# Cricetulus griseus Pck2, Phosphoenolpyruvate carboxykinase

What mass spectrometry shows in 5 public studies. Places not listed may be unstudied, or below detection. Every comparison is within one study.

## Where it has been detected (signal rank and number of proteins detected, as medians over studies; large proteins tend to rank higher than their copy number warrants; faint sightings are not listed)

  CHO-K1GS cells	no. 260 of 4700 (1 study)
  CHO-K1 cells	no. 480 of 3000 (5 studies, 370 to 710)

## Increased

  CHO-K1 cells from 2 L bioreactor fed-batch cultivations; day 7 vs day 3 of fed-batch cultivation: 2.1× (n=3)